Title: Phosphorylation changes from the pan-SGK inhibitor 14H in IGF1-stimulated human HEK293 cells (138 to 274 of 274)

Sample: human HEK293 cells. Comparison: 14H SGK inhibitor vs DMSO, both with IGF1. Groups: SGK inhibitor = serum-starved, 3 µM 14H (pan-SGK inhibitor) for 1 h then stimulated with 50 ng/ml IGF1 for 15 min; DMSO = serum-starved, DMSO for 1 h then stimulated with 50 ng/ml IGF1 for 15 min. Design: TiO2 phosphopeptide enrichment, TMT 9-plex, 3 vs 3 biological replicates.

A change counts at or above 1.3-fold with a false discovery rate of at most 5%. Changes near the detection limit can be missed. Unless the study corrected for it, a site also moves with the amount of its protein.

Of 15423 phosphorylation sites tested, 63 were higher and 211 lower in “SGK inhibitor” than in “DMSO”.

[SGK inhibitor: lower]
* ERC1 S21 [Q8IUD2] — 2×, 3/3 agree
* EXOC7 S250 [Q9UPT5] — 2×, 3/3 agree
* MID1 T100 [O15344] — 2×, 3/3 agree
* MICALL1 S644 [Q8N3F8] — 2×, 3/3 agree
* FARP2 S435 [O94887] — 2×, 3/3 agree
* ARHGAP21 S612 [Q5T5U3] — 2×, 3/3 agree
* SLC6A15 S687 [Q9H2J7] — 1.9×, 3/3 agree
* RALGPS2 S308 [Q86X27] — 1.9×, 3/3 agree
* ITSN1 S986 [Q15811] — 1.9×, 3/3 agree
* SAV1 S27 [Q9H4B6] — 1.9×, 3/3 agree
* ARAF S259 [P10398] — 1.9×, 3/3 agree
* CBARP S304 [Q8N350] — 1.9×, 3/3 agree
* SLC7A2 S455 [P52569] — 1.9×, 3/3 agree
* BAIAP2L1 S251 and/or T252 [Q9UHR4] — 1.9×, 3/3 agree
* RABGEF1 S124 [Q9UJ41] — 1.9×, 3/3 agree
* CXADR T329 [P78310] — 1.9×, 3/3 agree
* MID1 S92 [O15344] — 1.9×, 3/3 agree
* MID1 S96 [O15344] — 1.9×, 3/3 agree
* PACSIN3 S344 [Q9UKS6] — 1.9×, 3/3 agree
* ITSN1 S989 [Q15811] — 1.8×, 3/3 agree
* AHNAK S176 [Q09666] — 1.8×, 3/3 agree
* GAPVD1 S466 [Q14C86] — 1.8×, 3/3 agree
* MAP7D1 S399 [Q3KQU3] — 1.8×, 3/3 agree
* EIF4G2 S395 [P78344] — 1.8×, 3/3 agree
* UPF3B T169 [Q9BZI7] — 1.8×, 3/3 agree
* TPPP S18 [O94811] — 1.8×, 3/3 agree
* AHNAK S177 [Q09666] — 1.8×, 3/3 agree
* USP6NL S391 [Q92738] — 1.8×, 3/3 agree
* ATXN2L S409 [Q8WWM7] — 1.8×, 3/3 agree
* NEDD4L S449 [Q96PU5] — 1.8×, 3/3 agree
* AFAP1L1 S104 [Q8TED9] — 1.8×, 3/3 agree
* PARD3B S971 and/or S973 [Q8TEW8] — 1.8×, 3/3 agree
* PPFIA1 S1172 [Q13136] — 1.8×, 3/3 agree
* GRB10 S104 [Q13322] — 1.8×, 3/3 agree
* SIPA1 T64 [Q96FS4] — 1.8×, 3/3 agree
* ARHGEF11 T668 [O15085] — 1.8×, 3/3 agree
* USP6NL S396 [Q92738] — 1.8×, 3/3 agree
* NHSL3 S342 [Q9P206] — 1.8×, 3/3 agree
* BRSK2 S367 [Q8IWQ3] — 1.8×, 3/3 agree
* TBC1D5 S43 [Q92609] — 1.8×, 3/3 agree
* SRGAP2 S916 [O75044] — 1.8×, 3/3 agree
* GLI2 S220 and/or T224 [P10070] — 1.8×, 3/3 agree
* AGFG1 T170 [P52594] — 1.7×, 3/3 agree
* S1PR5 S381 [Q9H228] — 1.7×, 3/3 agree
* NAV1 S760 [Q8NEY1] — 1.7×, 3/3 agree
* TRIP12 S997 [Q14669] — 1.7×, 3/3 agree
* TPPP S160 [O94811] — 1.7×, 3/3 agree
* SORBS3 S544 [O60504] — 1.7×, 3/3 agree
* IRS1 S348 [P35568] — 1.7×, 3/3 agree
* CDCA3 S68 [Q99618] — 1.7×, 3/3 agree
* NDRG2 S344 [Q9UN36] — 1.7×, 3/3 agree
* ZDHHC5 S684 [Q9C0B5] — 1.7×, 3/3 agree
* EPB41L1 S546 [Q9H4G0] — 1.7×, 3/3 agree
* PALM S162 [O75781] — 1.7×, 3/3 agree
* KLRG2 T141 [A4D1S0] — 1.7×, 3/3 agree
* PLEC S4384 [Q15149] — 1.7×, 3/3 agree
* SIPA1 S67 [Q96FS4] — 1.7×, 3/3 agree
* CCDC120 S283 [Q96HB5] — 1.7×, 3/3 agree
* SORBS3 S545 [O60504] — 1.7×, 3/3 agree
* CSDC2 S47 [Q9Y534] — 1.7×, 3/3 agree
* SAMD4A T424 [Q9UPU9] — 1.7×, 3/3 agree
* SMCR8 S489 [Q8TEV9] — 1.7×, 3/3 agree
* CNTLN S22 [Q9NXG0] — 1.7×, 3/3 agree
* LARP6 S451 [Q9BRS8] — 1.6×, 3/3 agree
* SAMD4A T423 [Q9UPU9] — 1.6×, 3/3 agree
* MAP3K1 S1018 [Q13233] — 1.6×, 3/3 agree
* LARP6 S447 [Q9BRS8] — 1.6×, 3/3 agree
* PLEC S4396 [Q15149] — 1.6×, 3/3 agree
* LARP6 T450 [Q9BRS8] — 1.6×, 3/3 agree
* CMTM4 S194 [Q8IZR5] — 1.6×, 3/3 agree
* GARNL3 S424 and/or S432 [Q5VVW2] — 1.6×, 3/3 agree
* CCNY T331 [Q8ND76] — 1.6×, 3/3 agree
* SOWAHA S248 [Q2M3V2] — 1.6×, 3/3 agree
* GOLGA8K S77 [D6RF30] — 1.6×, 3/3 agree
* TMEM51 S182 [Q9NW97] — 1.6×, 3/3 agree
* KIF13B S1644 [Q9NQT8] — 1.6×, 3/3 agree
* STIM2 S523 [Q9P246] — 1.6×, 3/3 agree
* PACSIN3 S341 [Q9UKS6] — 1.6×, 3/3 agree
* TBC1D5 T45 [Q92609] — 1.6×, 3/3 agree
* AHI1 S1127 [Q8N157] — 1.6×, 3/3 agree
* WDR7 S1154 [Q9Y4E6] — 1.6×, 3/3 agree
* MICALL1 S484 and/or S486 [Q8N3F8] — 1.6×, 3/3 agree
* RICTOR T1222 [Q6R327] — 1.6×, 3/3 agree
* NAV1 S1249 [Q8NEY1] — 1.6×, 3/3 agree
* RALGPS2 S296 [Q86X27] — 1.6×, 3/3 agree
* WNK2 S1817 and/or S1818 [Q9Y3S1] — 1.6×, 3/3 agree
* DCP1A T531 [Q9NPI6] — 1.6×, 3/3 agree
* STK10 S438 [O94804] — 1.6×, 3/3 agree
* ARHGEF12 T736 [Q9NZN5] — 1.6×, 3/3 agree
* AFDN S1512 [P55196] — 1.6×, 3/3 agree
* KLRG2 S143 [A4D1S0] — 1.6×, 3/3 agree
* BRSK2 S427 [Q8IWQ3] — 1.6×, 3/3 agree
* OSBPL11 S181 [Q9BXB4] — 1.5×, 3/3 agree
* RAB3IL1 S68 [Q8TBN0] — 1.5×, 3/3 agree
* NAV1 S1248 [Q8NEY1] — 1.5×, 3/3 agree
* CBARP S299 [Q8N350] — 1.5×, 3/3 agree
* APPL1 S401 [Q9UKG1] — 1.5×, 3/3 agree
* NCOA5 S6 [Q9HCD5] — 1.5×, 3/3 agree
* DBNL S275 [Q9UJU6] — 1.5×, 3/3 agree
* MIEF1 S79 [Q9NQG6] — 1.5×, 3/3 agree
* BTBD7 S722 [Q9P203] — 1.5×, 3/3 agree
* EPB41L2 S718 [O43491] — 1.5×, 3/3 agree
* NDRG1 S330 [Q92597] — 1.5×, 3/3 agree
* IRS1 S330 [P35568] — 1.5×, 3/3 agree
* ZYX S267 [Q15942] — 1.5×, 3/3 agree
* DENND4A S731 [Q7Z401] — 1.5×, 3/3 agree
* EPB41L5 S517 [Q9HCM4] — 1.4×, 3/3 agree
* SIPA1 S55 [Q96FS4] — 1.4×, 3/3 agree
* ERC1 S7 [Q8IUD2] — 1.4×, 3/3 agree
* ATXN2 S616 [Q99700] — 1.4×, 3/3 agree
* CCNY S326 [Q8ND76] — 1.4×, 3/3 agree
* ABCC4 T646 [O15439] — 1.4×, 3/3 agree
* NMD3 S462 [Q96D46] — 1.4×, 3/3 agree
* PLXNA2 S1630 [O75051] — 1.4×, 3/3 agree
* MRE11 S688 [P49959] — 1.4×, 3/3 agree
* CCP110 S372 [O43303] — 1.4×, 3/3 agree
* RTKN S520 and/or S529 [Q9BST9] — 1.4×, 3/3 agree
* ARID1A S1184 [O14497] — 1.4×, 3/3 agree
* TBC1D9B S435 [Q66K14] — 1.4×, 3/3 agree
* ADD3 S679 [Q9UEY8] — 1.4×, 3/3 agree
* PAK6 S347 [Q9NQU5] — 1.4×, 3/3 agree
* SLC12A7 T973 [Q9Y666] — 1.4×, 3/3 agree
* PARVA T3 and/or S4 [Q9NVD7] — 1.4×, 3/3 agree
* SNTA1 S193 [Q13424] — 1.4×, 3/3 agree
* SNTA1 S189 [Q13424] — 1.4×, 3/3 agree
* SH3PXD2A S406 [Q5TCZ1] — 1.4×, 3/3 agree
* TBC1D10B S22 [Q4KMP7] — 1.4×, 3/3 agree
* SMCR8 S498 [Q8TEV9] — 1.4×, 3/3 agree
* SRGAP2 T203 [O75044] — 1.4×, 3/3 agree
* PCDH7 S1000 and/or S1011 [O60245] — 1.4×, 3/3 agree
* SERINC1 T347 and/or S351 [Q9NRX5] — 1.4×, 3/3 agree
* ZNF704 S228 and/or Y235 [Q6ZNC4] — 1.4×, 3/3 agree
* ADD3 S673 [Q9UEY8] — 1.3×, 3/3 agree
* ARHGEF11 S663 [O15085] — 1.3×, 3/3 agree
* BAIAP2L1 S414 [Q9UHR4] — 1.3×, 3/3 agree
* VCPIP1 T761 [Q96JH7] — 1.3×, 3/3 agree
* NHERF1 S280 [O14745] — 1.3×, 3/3 agree